== Mus musculus Cps1, Carbamoyl-phosphate synthase [ammonia], mitochondrial [Q8C196] ==

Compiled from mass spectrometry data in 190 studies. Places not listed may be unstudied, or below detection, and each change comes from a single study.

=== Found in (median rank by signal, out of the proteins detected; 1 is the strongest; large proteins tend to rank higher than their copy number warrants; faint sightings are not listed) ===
hepatocytes | #2 of 3600 (6 studies, 1 to 14)
liver | #2 of 4300 (99 studies, middle half 1 to 5)
primary hepatocytes | #6 of 4900 (2 studies, 2 to 10)
intestinal organoids | #26 of 4600 (3 studies, 25 to 84)
liver sinusoidal endothelial cells | #52 of 6500 (1 study)
small intestine epithelium | #52 of 4200 (2 studies, 47 to 56)
reprogrammed hepatocytes | #76 of 3800 (1 study)
jejunum | #100 of 4500 (4 studies, 11 to 240)
ileum | #79 of 1600 (3 studies, 34 to 230)
small intestine | #160 of 5200 (3 studies, 20 to 210)
ileum (Mus musculus with Schistosoma mansoni) | #73 of 1100 (1 study)
B cells | #150 of 3400 (1 study)
intestine | #250 of 6000 (4 studies, 13 to 260)
colon crypt stem cells | #160 of 1600 (1 study)
intestinal villus | #150 of 1000 (1 study)
liver-recruited macrophages | #310 of 4600 (1 study)
astrocytes | #400 of 6100 (1 study)
Paneth cells | #360 of 4600 (1 study)
subcutaneous adipose tissue | #460 of 6200 (2 studies, 460 to 470)
Paneth cells (Mus musculus with Salmonella enterica) | #440 of 4600 (1 study)
intestinal crypt (Paneth cell-enriched) | #210 of 1000 (1 study)
skeletal muscle fibers | #320 of 1800 (1 study)
pancreas | #540 of 4800 (2 studies, 160 to 910)
colon absorptive progenitor cells | #330 of 1600 (1 study)
intestinal epithelial cells | #730 of 7300 (1 study)
gastric epithelial cells | #710 of 4400 (1 study)
cecum | #720 of 4200 (1 study)
intestinal dendritic cells | #290 of 580 (1 study)
epididymal white adipose tissue | #870 of 4800 (3 studies, 280 to 1500)
visceral adipose tissue | #1000 of 6300 (2 studies, 940 to 1100)
intestinal smooth muscle | #430 of 960 (1 study)
cortical GFP-negative cells | #990 of 4700 (1 study)
diaphragm | #1300 of 6100 (1 study)
quadriceps muscle | #1000 of 3100 (1 study)
colon (Mus musculus with Citrobacter rodentium) | #1400 of 4700 (1 study)
colon secretory progenitor cells | #690 of 1100 (1 study)
muscle | #1200 of 3500 (1 study)
subcutaneous white adipose tissue | #1700 of 6900 (2 studies)
liver endothelial cells | #1500 of 4100 (1 study)
spleen | #2400 of 8500 (4 studies, 480 to 4100)
Th17 cells | #1500 of 3100 (1 study)
distal colon | #2100 of 6000 (1 study)
colon | #1800 of 4400 (4 studies, 1500 to 3500)
stomach | #2600 of 7700 (1 study)
peritoneal macrophages | #2600 of 6800 (1 study)
proximal colon | #2500 of 5900 (1 study)
fetal liver HSPCs | #2100 of 3800 (1 study)
skeletal muscle | #2800 of 6500 (3 studies, 1800 to 5200)
neuroblastoma tumor | #3200 of 8200 (2 studies, 1800 to 4500)
inhibitory forebrain neurons | #2200 of 3800 (1 study)
cortical neurons | #3300 of 6600 (2 studies, 1800 to 4900)
brain | #3700 of 7900 (4 studies, 990 to 5700)
brown adipose tissue | #2800 of 4300 (5 studies, 400 to 3400)
hypothalamus | #3100 of 5100 (2 studies, 2300 to 3800)
primary neurons | #4400 of 9200 (1 study)
testis | #3400 of 5200 (1 study)
striatum | #4600 of 8300 (2 studies, 4300 to 4900)
microglia | #4500 of 7400 (1 study)
kidney glomerulus | #5400 of 8800 (1 study)

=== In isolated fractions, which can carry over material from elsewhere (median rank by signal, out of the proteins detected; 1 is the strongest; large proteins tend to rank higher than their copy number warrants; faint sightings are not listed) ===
liver, cytoplasm | #1 of 6600 (1 study)
primary hepatocytes, insoluble fraction | #1 of 2200 (1 study)
liver, mitochondria | #1 of 1600 (9 studies, middle half 1 to 2)
liver, extracellular vesicles | #1 of 1400 (1 study)
liver, nuclear extract | #5 of 6500 (1 study)
liver, membranes | #4 of 3500 (1 study)
hepatocytes, culture medium | #4 of 1400 (1 study)
liver, post-nuclear supernatant | #13 of 3800 (1 study)
intestinal organoids, mitochondria | #13 of 2700 (1 study)
liver, decellularized extracellular matrix | #4 of 87 (1 study)
liver, extracellular matrix | #25 of 2800 (1 study)
small intestine, extracellular vesicles | #16 of 900 (1 study)
primary hepatocytes, culture medium | #40 of 2900 (1 study)
intestine, integral membranes | #40 of 1900 (1 study)
liver, ribosomes | #27 of 280 (1 study)
reprogrammed hepatocytes, culture medium | #430 of 1700 (1 study)
brain, extracellular vesicles | #590 of 2100 (1 study)
brown adipose tissue, mitochondria | #1200 of 4300 (1 study)

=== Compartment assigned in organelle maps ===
mitochondrion | liver

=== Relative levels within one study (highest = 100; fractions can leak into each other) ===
liver mitochondria 100, heart mitochondria 1, kidney mitochondria 1, brown adipose tissue mitochondria 1
liver 100, skeletal muscle 16, lung 15, heart 14, down to cerebellum 10
liver 100, brain 5, kidney 4
intestinal villus 100, intestinal crypt (Paneth cell-enriched) 67, intestinal smooth muscle 30
liver 100, brain 7, kidney 3
liver 100, small intestine 5, heart 1, spleen 1, down to brain 1

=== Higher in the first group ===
blood plasma of haptoglobin-knockout mice | 5 days after Trypanosoma brucei brucei infection vs before infection, in haptoglobin-knockout mice | quantified only in Hp-/-, infected (n=4)
cultured Kras-driven mouse cancer cells (PMXS vector control line) | 24 h starvation vs untreated | 1.8x (n=3)
mini-gut organoids grown from mouse Lgr5+ intestinal stem cells in Matrigel | differentiated enterocyte-like state (Wnt inhibition with IWP-2) vs crypt-like state (Wnt stimulation with CHIR99021) | 1.7x (n=3)
culture medium of mini-gut organoids grown from mouse Lgr5+ intestinal stem cells | differentiated enterocyte-like state (Wnt inhibition with IWP-2) vs crypt-like state (Wnt stimulation with CHIR99021) | 1.5x (n=2)
mini-gut organoids grown in Matrigel from mouse Lgr5+ intestinal stem cells | differentiated (Wnt inhibition, IWP-2) vs crypt-like (Wnt stimulation, CHIR99021) | 1.7x (n=3)
liver of C57BL/6J mice | 4 weeks vs 1 week of age | 4x (n=10)
cytoplasmic fraction of livers from 3-month-old C57BL/6 mice | p62 T352A knock-in vs p62 wild type, both with hepatocyte Atg7 knockout | 2.3x
liver of mice | long-acting glucagon analogue vs vehicle, chow diet | 1.6x (n=4)
liver of mice | treadmill exercise training vs sedentary, both on a high-fat diet | 1.6x (n=8)
lung of adult male C57BL/6 mice | LPS plus insulin vs saline control | quantified only in LPS + insulin (n=3)

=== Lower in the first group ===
kidney of C57BL/6J mice | 4 weeks vs 1 week of age | 11x (n=10)
mitochondria isolated from liver of adult C3H/HeJ mice | DEN-induced tumor vs nontumor tissue of DEN-treated mice | 2.2x (n=9)
livers of 5-week-old HyD-LIR flox/flox mice | hepatocyte-specific HyD-LIR-Venus expression (Alb-Cre) vs HyD-LIR flox/flox control without Cre | 2.8x
liver of C57BL/6N-background mice | Apc/Smad4 intestinal cancer cachexia vs wild-type littermates, males | 1.3x (n=2)
decellularized and ECM-enriched liver of C57BL/6 mice | MC38 liver metastases vs intact liver | 2.4x (n=4)
liver of male C57BL/6 mice | CCl4 vs olive oil control | 1.3x (n=3)
liver of LAP-tTA/tetO-MYC mice | MYC-driven hepatocellular carcinoma (MYC on) vs normal liver (MYC off) | 35x (n=9)
liver of mice | advanced NASH (fibrotic) vs normal | 2.7x (n=8)
liver of aged male C57BL/6J mice | polypharmacy vs untreated control | 1.6x (n=8)
cytoplasmic fraction of livers from 3-month-old C57BL/6 mice | hepatocyte-specific Atg7 knockout vs control | 3.3x
cytoplasmic fraction of livers from 3-month-old C57BL/6 mice | hepatocyte Atg7 knockout with p62 S351A vs control | 2.5x
cytoplasmic fraction of livers from 3-month-old C57BL/6 mice | hepatocyte Atg7 knockout with p62 T352A vs control | 1.5x
liver of adult male mice | fast food-mimicking diet vs low-fat diet, both at 22 °C for 24 weeks | 1.6x (n=6)
liver of mice | high-fat diet vs normal chow diet | 1.8x (n=8)

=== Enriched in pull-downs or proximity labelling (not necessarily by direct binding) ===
chromatin immunoprecipitates from formaldehyde-crosslinked lung of C57BL/6N mice | HOXA5 pull-down vs IgG control | quantified only in HOXA5 (n=4)
anti-FLAG pull-downs from cultured mouse primary neurons | FLAG-Egr1-uORF pull-down vs NIF control pull-down, without cLTP | 2.8x (n=3)

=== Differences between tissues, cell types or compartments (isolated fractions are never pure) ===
Mus musculus | secretory progenitors and deep crypt secretory cells vs stem cells | 8.5x lower (n=3)
Mus musculus | GFP-positive interneurons vs GFP-negative cells, both sham | 1.8x higher (n=6)
Mus musculus mitochondria | heart vs brown adipose tissue | 3.5x higher (n=5)
laser-capture microdissected regions of mouse small intestine | crypt region (Paneth cell-enriched) vs smooth muscle | 2.2x higher (n=3)
Mus musculus mitochondria | kidney vs liver | 240x lower (n=5)
Mus musculus ribosomes | kidney vs liver | quantified only in Liver (n=4)
Mus musculus | kidney vs brain | 1.9x lower (n=2)
Mus musculus nuclear extract | kidney vs liver, ZT4 | 330x lower (n=3)
Mus musculus nuclear extract | kidney vs liver, ZT7 | 410x lower (n=3)
Mus musculus nuclear extract | kidney vs liver, ZT10 | 430x lower (n=3)
Mus musculus mitochondria | liver vs heart | 210x higher (n=5)
hepatocytes sorted by CD73 and E-cadherin from mouse liver | lobule layer 8 vs lobule layer 1 | 19x higher (n=5)
Mus musculus | liver vs kidney | 8.3x higher (n=4)
Mus musculus | liver vs brain | 19x higher (n=2)
Mus musculus liver | pericentric heterochromatin vs whole nuclei, liver | 86x lower (n=3)
Mus musculus | liver vs brain | 15x higher (n=2)
Mus musculus nuclear extract | lung vs liver, ZT7 | 390x lower (n=3)
Mus musculus nuclear extract | lung vs liver, ZT10 | 1400x lower (n=3)
Mus musculus | epithelial cell-enriched fraction vs whole jejunum tissue | 2.1x higher (n=9)

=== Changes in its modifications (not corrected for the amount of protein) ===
S1079 phosphorylation (Q8C196): liver of mice | long-acting glucagon analogue vs vehicle, chow diet | 1.9x higher (n=4)
S1159 phosphorylation (Q8C196): liver of mice | long-acting glucagon analogue vs vehicle, chow diet | 2.9x higher (n=4)
S1287 phosphorylation (Q8C196): liver of mice | long-acting glucagon analogue vs vehicle, chow diet | 2.9x higher (n=4)
S1369 phosphorylation (Q8C196): liver of mice | long-acting glucagon analogue vs vehicle, chow diet | 2.1x higher (n=4)
S148 phosphorylation (Q8C196): liver of mice | long-acting glucagon analogue vs vehicle, chow diet | 2.4x higher (n=4)
S408 phosphorylation (Q8C196): liver of mice | long-acting glucagon analogue vs vehicle, chow diet | 3.6x higher (n=4)
S418 phosphorylation (Q8C196): liver of mice | long-acting glucagon analogue vs vehicle, chow diet | 4.6x higher (n=4)
S537 phosphorylation (Q8C196): liver of mice | long-acting glucagon analogue vs vehicle, chow diet | 2.7x higher (n=4)
S794 phosphorylation (Q8C196): liver of mice | long-acting glucagon analogue vs vehicle, chow diet | 3.5x higher (n=4)
S896 phosphorylation (Q8C196): liver of mice | long-acting glucagon analogue vs vehicle, chow diet | 2.5x higher (n=4)
S898 phosphorylation (Q8C196): liver of mice | long-acting glucagon analogue vs vehicle, chow diet | 2.2x higher (n=4)